Title: LPP1 (Lipid phosphate phosphatase 1) in Saccharomyces cerevisiae

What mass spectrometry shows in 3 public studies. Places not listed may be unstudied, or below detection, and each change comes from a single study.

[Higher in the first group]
wild-type Saccharomyces cerevisiae cells grown in SCD medium; tunicamycin (4 h) vs untreated: quantified only in WT tunicamycin 4 h (n=4)
vacuoles isolated from Saccharomyces cerevisiae cells; vps1 deletion vs wild type: 2.3-fold (n=3)

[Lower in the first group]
Saccharomyces cerevisiae chemostat cultures at dilution rate 0.2 per hour; nitrogen limitation (C/N 50) vs carbon limitation: 1.5-fold (n=2)